== Small ribosomal subunit protein uS4m (NAM9) in Saccharomyces cerevisiae ==

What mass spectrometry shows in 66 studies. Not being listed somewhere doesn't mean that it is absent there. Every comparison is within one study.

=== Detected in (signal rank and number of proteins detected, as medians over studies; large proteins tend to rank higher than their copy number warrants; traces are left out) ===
cultured cells — no. 1400 of 3500 (51 studies, middle half 870 to 1900)
meiotic cells — no. 1300 of 2600 (1 study)

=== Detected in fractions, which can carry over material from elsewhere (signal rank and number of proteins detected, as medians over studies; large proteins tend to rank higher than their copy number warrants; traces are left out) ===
cultured cells, mitochondria — no. 190 of 2000 (6 studies, 74 to 500)
cultured cells, 3,000 g pellet — no. 510 of 3900 (1 study)
cultured cells, 78,000 g pellet — no. 480 of 2800 (1 study)
cultured cells, vacuoles — no. 510 of 2100 (1 study)
cultured cells, 1,000 g pellet — no. 720 of 3900 (1 study)
cultured cells, ribosomes — no. 540 of 1900 (1 study)
cultured cells, chromatin — no. 890 of 4300 (2 studies, 870 to 910)

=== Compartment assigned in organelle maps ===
mitochondrion — yeast cells

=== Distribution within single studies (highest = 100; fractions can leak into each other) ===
fractions of cultured cells: carbonate-washed membranes 100, crude membranes 62, whole 44, ER membranes, Rtn1 immunoisolation 14
fractions of cultured cells: 3,000 g pellet 100, 78,000 g pellet 81, 1,000 g pellet 73, 6,000 g pellet 18, down to 12,000 g pellet 6

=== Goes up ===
ethanol vs glucose as carbon source, wild type, in Saccharomyces cerevisiae cells: 2.2x (n=4)
oleate vs glucose as carbon source, in whole cells of Saccharomyces cerevisiae strain BY4741: 1.8x (n=4)

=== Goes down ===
nitrogen limitation (C/N 30) vs carbon limitation, in Saccharomyces cerevisiae chemostat cultures at dilution rate 0.2 per hour: 1.7x (n=2)
nitrogen limitation (C/N 50) vs carbon limitation, in Saccharomyces cerevisiae chemostat cultures at dilution rate 0.2 per hour: 2.4x (n=2)
nitrogen limitation (C/N 115) vs carbon limitation, in Saccharomyces cerevisiae chemostat cultures at dilution rate 0.2 per hour: 3x (n=2)
ups1Δ vs wild type, in Saccharomyces cerevisiae cells grown in synthetic complete glucose medium: 2.8x (n=4)
2 h recovery vs YPE growth, wild type, in Saccharomyces cerevisiae cells: 1.5x (n=3)
heat stress (39 C) vs unstressed, supernatant fraction, in high-speed sedimentation fractions of cross-linked lysate of Saccharomyces cerevisiae cells expressing Myc-tagged Tpk3: 1.9x (n=3)
37 °C vs 23 °C in wild type, in mitochondria isolated from Saccharomyces cerevisiae YPH499 cells: 1.9x (n=4)

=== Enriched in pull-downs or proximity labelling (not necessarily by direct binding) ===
HA-PUB1 WT pull-down vs background control pull-down, in anti-HA pull-downs from Saccharomyces cerevisiae cell lysates: 38x (n=5)
telomeric DNA bait vs control DNA bait pull-down, in pull-downs with DNA baits from soluble protein extracts of telomerase-negative (tlc1) Saccharomyces cerevisiae cells at senescence: 3.6x (n=4)
Prp43-TAP pull-down vs untagged control pull-down, in TAP pull-downs from Saccharomyces cerevisiae BY4741 cells grown in YPD: 18x (n=4)
FLAG-tagged Jlp2 pull-down vs HA-tagged Jlp2 control, in anti-FLAG pull-downs from Saccharomyces cerevisiae cells: 9.7x (n=4)